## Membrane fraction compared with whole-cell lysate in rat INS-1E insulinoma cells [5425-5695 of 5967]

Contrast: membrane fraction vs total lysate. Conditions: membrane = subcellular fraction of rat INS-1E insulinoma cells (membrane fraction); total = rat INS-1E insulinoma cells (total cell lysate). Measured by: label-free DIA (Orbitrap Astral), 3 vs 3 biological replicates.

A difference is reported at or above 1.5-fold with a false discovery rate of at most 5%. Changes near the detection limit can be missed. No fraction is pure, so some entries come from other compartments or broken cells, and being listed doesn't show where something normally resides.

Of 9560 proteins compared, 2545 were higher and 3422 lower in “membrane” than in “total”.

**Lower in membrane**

| gene | protein | factor | consistent replicates |
| --- | --- | --- | --- |
| Hps3 | Hermansky-Pudlak syndrome 3 protein homolog | 2-fold | 3/3 |
| Snap91 | Synaptosome associated protein 91 | 2-fold | 3/3 |
| Myo19 | Unconventional myosin-XIX | 2-fold | 3/3 |
| Wdpcp | WD repeat-containing and planar cell polarity effector protein fritz homolog | 2-fold | 2/2 |
| Pcif1 | Phosphorylated CTD interacting factor 1 | 2-fold | 3/3 |
| Stam | Signal transducing adaptor molecule | 2-fold | 3/3 |
| Ftsj3 | pre-rRNA 2'-O-ribose RNA methyltransferase FTSJ3 | 2-fold | 3/3 |
| Tle3 | TLE family member 3, transcriptional corepressor | 2-fold | 3/3 |
| Strip2 | Striatin interacting protein 2 | 2-fold | 3/3 |
| Rims2 | Regulating synaptic membrane exocytosis 2 | 2-fold | 3/3 |
| Cdk10 | Cyclin-dependent kinase 10 | 2-fold | 3/3 |
| Tiam1 | TIAM Rac1 associated GEF 1 | 2-fold | 3/3 |
| Clk2 | dual-specificity kinase | 2-fold | 3/3 |
| Gnb5 | Guanine nucleotide-binding protein subunit beta-5 | 2-fold | 3/3 |
| Relb | RELB proto-oncogene, NF-kB subunit | 2-fold | 3/3 |
| LOC102546572 | Zinc finger protein 709-like | 2-fold | 3/3 |
| Hivep2 | HIVEP zinc finger 2 | 2-fold | 3/3 |
| Baz2a | Bromodomain adjacent to zinc finger domain protein 2B | 2-fold | 3/3 |
| Hnrnph1 | Heterogeneous nuclear ribonucleoprotein H2 | 2-fold | 3/3 |
| Khnyn | KH and NYN domain containing | 1.9-fold | 2/2 |
| Znf780b | Zinc finger protein 60-like | 1.9-fold | 2/2 |
| Sde2 | UBL fusion protein SDE2 | 1.9-fold | 3/3 |
| Cpsf4 | Cleavage and polyadenylation specificity factor subunit 4 | 1.9-fold | 3/3 |
| Ngly1 | Peptide-N(4)-(N-acetyl-beta-glucosaminyl)asparagine amidase | 1.9-fold | 3/3 |
| Etf1 | Eukaryotic peptide chain release factor subunit 1 | 1.9-fold | 3/3 |
| Eif2b4 | Translation initiation factor eIF2B subunit delta | 1.9-fold | 3/3 |
| Rpf2 | Ribosome production factor 2 homolog | 1.9-fold | 3/3 |
| Ulk1 | Serine/threonine-protein kinase | 1.9-fold | 3/3 |
| Spred2 | Sprouty-related, EVH1 domain-containing protein 2 | 1.9-fold | 3/3 |
| Gnl3 | Guanine nucleotide-binding protein-like 3 | 1.9-fold | 3/3 |
| Arhgap32 | Rho GTPase activating protein 32 | 1.9-fold | 3/3 |
| Ammecr1 | AMMECR nuclear protein 1 | 1.9-fold | 3/3 |
| Trappc3 | Trafficking protein particle complex subunit 3 | 1.9-fold | 3/3 |
| Arhgef11 | Rho guanine nucleotide exchange factor 11 | 1.9-fold | 3/3 |
| Shfl | Shiftless antiviral inhibitor of ribosomal frameshifting | 1.9-fold | 3/3 |
| Cd59b | CD59 glycoprotein | 1.9-fold | 3/3 |
| Phldb3 | Pleckstrin homology-like domain, family B, member 3 | 1.9-fold | 3/3 |
| Atg13 | Autophagy-related protein 13 | 1.9-fold | 3/3 |
| Klhl12 | Kelch-like family member 12 | 1.9-fold | 3/3 |
| Bach1 | BTB domain and CNC homolog 1 | 1.9-fold | 3/3 |
| H4c2 | Histone H4 | 1.9-fold | 3/3 |
| Dyrk1a | Dual specificity tyrosine-phosphorylation-regulated kinase 1A | 1.9-fold | 3/3 |
| Pja1 | RING-type E3 ubiquitin transferase | 1.9-fold | 3/3 |
| Atp6v1h | V-type proton ATPase subunit H | 1.9-fold | 3/3 |
| Zc3h6 | Zinc finger CCCH type containing 6 | 1.9-fold | 3/3 |
| Mlh1 | DNA mismatch repair protein MLH1 | 1.9-fold | 3/3 |
| Fam151a | Protein FAM151A | 1.9-fold | 3/3 |
| Usp54 | Ubiquitin carboxyl-terminal hydrolase 54 | 1.9-fold | 3/3 |
| Pdcd11 | Protein RRP5 homolog | 1.9-fold | 3/3 |
| Trim26 | Tripartite motif-containing 26 | 1.9-fold | 3/3 |
| Prkag1 | 5'-AMP-activated protein kinase subunit gamma-1 | 1.9-fold | 3/3 |
| Rps6ka4 | Ribosomal protein S6 kinase | 1.9-fold | 3/3 |
| Espl1 | separase | 1.9-fold | 3/3 |
| Arglu1 | Arginine and glutamate-rich protein 1 | 1.9-fold | 3/3 |
| Ncoa3 | Nuclear receptor coactivator | 1.9-fold | 3/3 |
| Zfp54 | Zinc finger protein 54 | 1.9-fold | 2/2 |
| Def8 | Differentially expressed in FDCP 8 homolog | 1.9-fold | 3/3 |
| Ccdc92b | Coiled-coil domain containing 92B | 1.9-fold | 3/3 |
| Cmtr2 | Cap-specific mRNA (nucleoside-2'-O-)-methyltransferase 2 | 1.9-fold | 3/3 |
| Elavl1 | ELAV-like protein 1 | 1.9-fold | 3/3 |
| Cul5 | Cullin-5 | 1.9-fold | 2/2 |
| Nkiras1 | NFKB inhibitor interacting Ras-like 1 | 1.9-fold | 3/3 |
| Eef1a1 | Elongation factor 1-alpha 1 | 1.9-fold | 3/3 |
| Slx9 | SLX9 ribosome biogenesis factor | 1.9-fold | 3/3 |
| Coro2b | Coronin | 1.9-fold | 3/3 |
| Tjap1 | Tight junction associated protein 1 | 1.9-fold | 3/3 |
| Wdr33 | WD repeat domain 33 | 1.9-fold | 3/3 |
| Dennd2a | DENN domain containing 2A | 1.9-fold | 2/2 |
| Strn4 | Striatin 4 | 1.9-fold | 3/3 |
| Mef2d | Myocyte-specific enhancer factor 2D | 1.9-fold | 3/3 |
| Specc1l | Cytospin-A | 1.9-fold | 3/3 |
| Bag1 | BAG family molecular chaperone regulator 1 | 1.9-fold | 3/3 |
| Incenp | Inner centromere protein | 1.9-fold | 3/3 |
| Maea | E3 ubiquitin-protein transferase MAEA | 1.9-fold | 3/3 |
| Dtl | Denticleless E3 ubiquitin protein ligase homolog | 1.9-fold | 3/3 |
| Zc3h3 | Zinc finger CCCH type containing 3 | 1.9-fold | 3/3 |
| ENSRNOG00000065597 | Zinc finger protein 668 | 1.9-fold | 3/3 |
| Cir1 | Corepressor interacting with RBPJ 1 | 1.9-fold | 2/2 |
| Pkp4 | Plakophilin 4 | 1.9-fold | 3/3 |
| Zfp867 | Zinc finger protein 791 | 1.9-fold | 3/3 |
| Kctd15 | Potassium channel tetramerization domain containing 15 | 1.9-fold | 3/3 |
| Mzt1 | Mitotic spindle organizing protein 1 | 1.9-fold | 3/3 |
| Metap1 | Methionine aminopeptidase | 1.9-fold | 3/3 |
| Zbtb11 | Zinc finger and BTB domain-containing protein 11 | 1.9-fold | 3/3 |
| Mast3 | non-specific serine/threonine protein kinase | 1.9-fold | 3/3 |
| Rnf220 | E3 ubiquitin-protein ligase RNF220 | 1.9-fold | 3/3 |
| Mbnl2 | Muscleblind-like splicing regulator 2 | 1.9-fold | 3/3 |
| Srcin1 | SRC kinase signaling inhibitor 1 | 1.9-fold | 3/3 |
| Rmnd5a | Required for meiotic nuclear division 5 homolog A | 1.9-fold | 3/3 |
| Stmn2 | Stathmin-2 | 1.9-fold | 3/3 |
| Klhl9 | Kelch-like family member 9 | 1.9-fold | 3/3 |
| Anapc4 | Anaphase-promoting complex subunit 4 | 1.9-fold | 3/3 |
| Ap3s1 | Adaptor related protein complex 3 subunit sigma 1 | 1.9-fold | 3/3 |
| Trnt1 | CCA tRNA nucleotidyltransferase 1, mitochondrial | 1.9-fold | 3/3 |
| Car10 | Carbonic anhydrase-related protein 10 | 1.9-fold | 3/3 |
| Nudt9 | ADP-ribose pyrophosphatase, mitochondrial | 1.9-fold | 3/3 |
| Cdc40 | Pre-mRNA-processing factor 17 | 1.9-fold | 3/3 |
| Cyfip1 | Cytoplasmic FMR1-interacting protein | 1.9-fold | 3/3 |
| Dgkh | Diacylglycerol kinase | 1.9-fold | 3/3 |
| Akap9 | A-kinase anchoring protein 9 | 1.9-fold | 3/3 |
| Det1 | DET1 partner of COP1 E3 ubiquitin ligase | 1.9-fold | 2/2 |
| Tbc1d10a | TBC1 domain family, member 10a | 1.9-fold | 3/3 |
| Rprd1b | Regulation of nuclear pre-mRNA domain-containing protein | 1.9-fold | 3/3 |
| Card6 | Caspase recruitment domain family, member 6 | 1.9-fold | 2/2 |
| Uvrag | UV radiation resistance associated | 1.9-fold | 3/3 |
| Bex2 | Protein BEX2 | 1.9-fold | 3/3 |
| Sirt5 | NAD-dependent protein deacylase sirtuin-5, mitochondrial | 1.9-fold | 3/3 |
| Tbc1d10b | TBC1 domain family, member 10b | 1.9-fold | 3/3 |
| Synpo | Myozenin 3 | 1.9-fold | 2/2 |
| Zfp428 | Zinc finger protein 428 | 1.9-fold | 3/3 |
| Pwp1 | PWP1 homolog, endonuclein | 1.9-fold | 3/3 |
| Cadm4 | Cell adhesion molecule 4 | 1.9-fold | 3/3 |
| Zmym1 | Zinc finger MYM-type containing 1 | 1.9-fold | 3/3 |
| Ubxn6 | UBX domain protein 6 | 1.9-fold | 3/3 |
| Mapk8ip3 | Mitogen-activated protein kinase 8 interacting protein 3 | 1.9-fold | 3/3 |
| Parp14 | Poly [ADP-ribose] polymerase | 1.8-fold | 3/3 |
| Kbtbd8 | Kelch repeat and BTB domain-containing protein 8 | 1.8-fold | 2/2 |
| Cenph | Centromere protein H | 1.8-fold | 3/3 |
| Elmo1 | Engulfment and cell motility 1 | 1.8-fold | 3/3 |
| Mtmr2 | Phosphatidylinositol-3,5-bisphosphate 3-phosphatase MTMR2 | 1.8-fold | 3/3 |
| Trappc6a | Trafficking protein particle complex subunit 6A | 1.8-fold | 3/3 |
| Utp20 | UTP20 small subunit processome component | 1.8-fold | 3/3 |
| Arl6ip4 | ADP-ribosylation factor-like protein 6-interacting protein 4 | 1.8-fold | 3/3 |
| Jpt2 | Jupiter microtubule associated homolog 2 | 1.8-fold | 3/3 |
| Zmynd19 | Zinc finger MYND domain-containing protein 19 | 1.8-fold | 3/3 |
| Tnpo2 | Transportin 2 | 1.8-fold | 3/3 |
| Fbxo45 | F-box/SPRY domain-containing protein 1 | 1.8-fold | 3/3 |
| Gys1 | Glycogen [starch] synthase, muscle | 1.8-fold | 3/3 |
| Akap11 | A-kinase anchoring protein 11 | 1.8-fold | 3/3 |
| Zfp74 | Zinc finger protein 569 | 1.8-fold | 3/3 |
| Prox1 | Prospero homeobox 1 | 1.8-fold | 3/3 |
| Sptb | Spectrin beta chain | 1.8-fold | 3/3 |
| Mical3 | F-actin monooxygenase | 1.8-fold | 3/3 |
| Kif3c | Kinesin-like protein KIF3C | 1.8-fold | 3/3 |
| Fbxo46 | F-box only protein 46 | 1.8-fold | 2/2 |
| Rpf1 | Ribosome production factor 1 | 1.8-fold | 3/3 |
| Usp32 | ubiquitinyl hydrolase 1 | 1.8-fold | 3/3 |
| Coch | Cochlin | 1.8-fold | 3/3 |
| Naa16 | N(alpha)-acetyltransferase 16, NatA auxiliary subunit | 1.8-fold | 3/3 |
| Itsn2 | Intersectin 2 | 1.8-fold | 3/3 |
| Parp3 | Poly [ADP-ribose] polymerase | 1.8-fold | 3/3 |
| Polr1d | DNA-directed RNA polymerases I and III subunit RPAC2 | 1.8-fold | 3/3 |
| Cpsf1 | Cleavage and polyadenylation specific factor 1 | 1.8-fold | 3/3 |
| Cdk18 | Cyclin-dependent kinase 18 | 1.8-fold | 3/3 |
| Tspyl4 | TSPY-like 4 | 1.8-fold | 3/3 |
| Eif2d | Eukaryotic translation initiation factor 2D | 1.8-fold | 3/3 |
| Mapk8ip1 | C-Jun-amino-terminal kinase-interacting protein 1 | 1.8-fold | 3/3 |
| Btbd1 | BTB (POZ) domain containing 1 | 1.8-fold | 3/3 |
| Cep120 | Centrosomal protein of 120 kDa | 1.8-fold | 3/3 |
| Dtx2 | E3 ubiquitin-protein ligase | 1.8-fold | 3/3 |
| Eif5 | Eukaryotic translation initiation factor 5 | 1.8-fold | 3/3 |
| Pms2 | PMS1 homolog 2, mismatch repair system component | 1.8-fold | 3/3 |
| Pmm1 | Phosphomannomutase | 1.8-fold | 3/3 |
| Hps5 | Hermansky-Pudlak syndrome 5 protein homolog | 1.8-fold | 3/3 |
| Zfp120 | Zinc finger protein 120 | 1.8-fold | 3/3 |
| Dynll1 | Dynein light chain 1, cytoplasmic | 1.8-fold | 3/3 |
| Micall2 | MICAL-like 2 | 1.8-fold | 3/3 |
| Rab22a | RAB22A, member RAS oncogene family | 1.8-fold | 3/3 |
| Shcbp1 | SHC SH2 domain-binding protein 1 | 1.8-fold | 3/3 |
| Trak2 | Trafficking kinesin-binding protein 2 | 1.8-fold | 3/3 |
| Pus7l | Pseudouridine synthase 7 like | 1.8-fold | 3/3 |
| Zfp780b-ps1 | Zinc finger protein 780B, pseudogene 1 | 1.8-fold | 2/2 |
| Adarb1 | Adenosine deaminase, RNA-specific, B1 | 1.8-fold | 3/3 |
| Usb1 | U6 snRNA phosphodiesterase 1 | 1.8-fold | 3/3 |
| Rab5b | small monomeric GTPase | 1.8-fold | 3/3 |
| Pcbp2 | Poly(rC) binding protein 2 | 1.8-fold | 3/3 |
| Pafah2 | Platelet-activating factor acetylhydrolase 2, cytoplasmic | 1.8-fold | 3/3 |
| Zscan25 | Zinc finger and SCAN domain containing 25 | 1.8-fold | 2/2 |
| Rmi2 | RecQ-mediated genome instability protein 2 | 1.8-fold | 3/3 |
| Hps6 | BLOC-2 complex member HPS6 | 1.8-fold | 3/3 |
| Lgals8 | Galectin | 1.8-fold | 3/3 |
| Susd2 | Sushi domain containing 2 | 1.8-fold | 3/3 |
| Pde4dip | Phosphodiesterase 4D interacting protein | 1.8-fold | 3/3 |
| Zfp706 | Zinc finger protein 706 | 1.8-fold | 3/3 |
| Nfyb | Nuclear transcription factor Y subunit beta | 1.8-fold | 3/3 |
| Iglon5 | IgLON family member 5 | 1.8-fold | 3/3 |
| Nap1l3 | Nucleosome assembly protein 1-like 3 | 1.8-fold | 3/3 |
| Hook2 | Hook microtubule-tethering protein 2 | 1.8-fold | 3/3 |
| Pttg1 | Securin | 1.8-fold | 3/3 |
| Mtmr4 | phosphatidylinositol-3,5-bisphosphate 3-phosphatase | 1.8-fold | 3/3 |
| Clk4 | dual-specificity kinase | 1.8-fold | 2/2 |
| Sowahb | Sosondowah ankyrin repeat domain family member B | 1.8-fold | 3/3 |
| Snrk | SNF-related serine/threonine-protein kinase | 1.8-fold | 3/3 |
| Mrto4 | Ribosome assembly factor mrt4 | 1.8-fold | 3/3 |
| Gtf2e2 | Transcription initiation factor IIE subunit beta | 1.8-fold | 3/3 |
| Rorc | RAR-related orphan receptor C | 1.8-fold | 3/3 |
| Diras2 | DIRAS family GTPase 2 | 1.8-fold | 3/3 |
| Myo5a | Myosin VA | 1.8-fold | 3/3 |
| Rflna | Refilin A | 1.8-fold | 3/3 |
| Tnik | non-specific serine/threonine protein kinase | 1.8-fold | 3/3 |
| Igsf3 | Immunoglobulin superfamily member 3 | 1.8-fold | 3/3 |
| Acin1 | Apoptotic chromatin condensation inducer in the nucleus | 1.8-fold | 3/3 |
| Erf | Ets2 repressor factor | 1.8-fold | 3/3 |
| Neurl1 | E3 ubiquitin-protein ligase NEURL1 | 1.8-fold | 3/3 |
| Dync2i2 | Cytoplasmic dynein 2 intermediate chain 2 | 1.8-fold | 3/3 |
| Cdkn1a | Cyclin-dependent kinase inhibitor 1A | 1.8-fold | 3/3 |
| Kalrn | Kalirin | 1.8-fold | 3/3 |
| Atg16l2 | Protein Atg16l2 | 1.8-fold | 3/3 |
| Cep85l | Centrosomal protein 85-like | 1.8-fold | 3/3 |
| Map3k1 | Mitogen-activated protein kinase kinase kinase 1 | 1.8-fold | 3/3 |
| Nphp1 | Nephrocystin-1 | 1.8-fold | 3/3 |
| Nudt16l1 | Tudor-interacting repair regulator protein | 1.8-fold | 3/3 |
| Mapkap1 | Target of rapamycin complex 2 subunit MAPKAP1 | 1.8-fold | 3/3 |
| Dmtf1 | Cyclin-D-binding Myb-like transcription factor 1 | 1.8-fold | 2/2 |
| Myo15b | Myosin XVB | 1.8-fold | 3/3 |
| Klhl29 | Kelch-like family member 29 | 1.8-fold | 3/3 |
| Sac3d1 | SAC3 domain containing 1 | 1.8-fold | 3/3 |
| Stam2 | Signal transducing adapter molecule 2 | 1.8-fold | 3/3 |
| Rufy3 | RUN and FYVE domain containing 3 | 1.8-fold | 3/3 |
| Foxj2 | Forkhead box J2 | 1.7-fold | 3/3 |
| Wdr89 | WD repeat-containing protein 89 | 1.7-fold | 3/3 |
| Cog8 | Conserved oligomeric Golgi complex subunit 8 | 1.7-fold | 3/3 |
| Dcaf4 | DDB1- and CUL4-associated factor 4 | 1.7-fold | 3/3 |
| Glyr1 | Cytokine-like nuclear factor N-PAC | 1.7-fold | 3/3 |
| Thyn1 | Thymocyte nuclear protein 1 | 1.7-fold | 3/3 |
| Nckap1 | Nck-associated protein 1 | 1.7-fold | 3/3 |
| Rab5a | small monomeric GTPase | 1.7-fold | 3/3 |
| Cdh2 | Cadherin-2 | 1.7-fold | 3/3 |
| Ap1s3 | AP complex subunit sigma | 1.7-fold | 3/3 |
| Rps20 | Small ribosomal subunit protein uS10 | 1.7-fold | 3/3 |
| Zc3h14 | Zinc finger CCCH domain-containing protein 14 | 1.7-fold | 3/3 |
| Alcam | CD166 antigen | 1.7-fold | 3/3 |
| Trappc12 | Trafficking protein particle complex subunit 12 | 1.7-fold | 3/3 |
| Erc2 | ELKS/RAB6-interacting/CAST family member 2 | 1.7-fold | 3/3 |
| Gsk3b | Glycogen synthase kinase-3 beta | 1.7-fold | 3/3 |
| Ttc14 | Tetratricopeptide repeat domain 14 | 1.7-fold | 3/3 |
| Kctd9 | BTB/POZ domain-containing protein KCTD9 | 1.7-fold | 2/2 |
| Rassf3 | Ras association domain-containing protein 3 | 1.7-fold | 3/3 |
| Mpped2 | Metallophosphoesterase MPPED2 | 1.7-fold | 3/3 |
| Simc1 | SUMO-interacting motif-containing protein 1 | 1.7-fold | 3/3 |
| Vdr | Vitamin D3 receptor | 1.7-fold | 3/3 |
| Meak7 | MTOR-associated protein MEAK7 | 1.7-fold | 3/3 |
| Ift56 | Intraflagellar transport protein 56 | 1.7-fold | 3/3 |
| Intu | Protein inturned | 1.7-fold | 3/3 |
| Gpalpp1 | GPALPP motifs-containing protein 1 | 1.7-fold | 3/3 |
| Bag5 | BAG family molecular chaperone regulator 5 | 1.7-fold | 3/3 |
| Rnmt | mRNA cap guanine-N(7) methyltransferase | 1.7-fold | 3/3 |
| Trmt10a | tRNA methyltransferase 10 homolog A | 1.7-fold | 3/3 |
| Cpeb3 | Cytoplasmic polyadenylation element binding protein 3 | 1.7-fold | 3/3 |
| Telo2 | Telomere length regulation protein TEL2 homolog | 1.7-fold | 3/3 |
| Tssc4 | U5 small nuclear ribonucleoprotein TSSC4 | 1.7-fold | 3/3 |
| Snx4 | Sorting nexin 4 | 1.7-fold | 3/3 |
| Phldb1 | Pleckstrin homology-like domain, family B, member 1 | 1.7-fold | 3/3 |
| Dgkd | Diacylglycerol kinase | 1.7-fold | 3/3 |
| Ccdc59 | Coiled-coil domain containing 59 | 1.7-fold | 3/3 |
| Neurod2 | Neurogenic differentiation factor | 1.7-fold | 3/3 |
| Tmem209 | Transmembrane protein 209 | 1.7-fold | 3/3 |
| Fbxo5 | F-box protein 5 | 1.7-fold | 3/3 |
| Pdf | Peptide deformylase | 1.7-fold | 3/3 |
| Tubal3 | Tubulin alpha chain | 1.7-fold | 3/3 |
| Actr5 | Actin-related protein 5 | 1.7-fold | 3/3 |
| Ahctf1 | AT hook containing transcription factor 1 | 1.7-fold | 3/3 |
| Zfp92 | ZFP92 zinc finger protein | 1.7-fold | 3/3 |
| Znf260 | Zinc finger protein 260 | 1.7-fold | 3/3 |
| Ago1 | Protein argonaute-1 | 1.7-fold | 3/3 |
| Sufu | Suppressor of fused homolog | 1.7-fold | 3/3 |
| Bcas3 | BCAS3 microtubule associated cell migration factor | 1.7-fold | 3/3 |
| Lig4 | DNA ligase | 1.7-fold | 3/3 |
| Edc3 | Enhancer of mRNA-decapping protein 3 | 1.7-fold | 3/3 |
| Mtcl2 | Microtubule crosslinking factor 2 | 1.7-fold | 3/3 |
| Cenpm | Centromere protein M | 1.7-fold | 3/3 |
| Nme3 | Nucleoside diphosphate kinase | 1.7-fold | 3/3 |
| Ppp1ca | Serine/threonine-protein phosphatase PP1-alpha catalytic subunit | 1.7-fold | 3/3 |
| Cenpb | Major centromere autoantigen B | 1.7-fold | 3/3 |
| Bicc1 | BicC family RNA binding protein 1 | 1.7-fold | 3/3 |
| Snrnp40 | U5 small nuclear ribonucleoprotein 40 kDa protein | 1.7-fold | 3/3 |
| Arhgef12 | Rho guanine nucleotide exchange factor 12 | 1.7-fold | 3/3 |
| Polr2g | DNA-directed RNA polymerase II subunit RPB7 | 1.7-fold | 3/3 |
| Map1lc3a | Microtubule-associated protein 1 light chain 3 alpha | 1.7-fold | 3/3 |
| Psd3 | Pleckstrin and Sec7 domain containing 3 | 1.7-fold | 3/3 |
| Rnls | Renalase, FAD-dependent amine oxidase | 1.7-fold | 3/3 |